Title: APZ42_026849, Acyl-CoA dehydrogenase family member 9, mitochondrial, Daphnia magna

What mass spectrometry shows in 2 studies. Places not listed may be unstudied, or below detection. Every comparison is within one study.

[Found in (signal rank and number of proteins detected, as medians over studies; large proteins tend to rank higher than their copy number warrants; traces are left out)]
• whole organism; rank 660 of 2300 (1 study)
• whole body; rank 960 of 4400 (1 study)
• gut; rank 1200 of 5000 (1 study)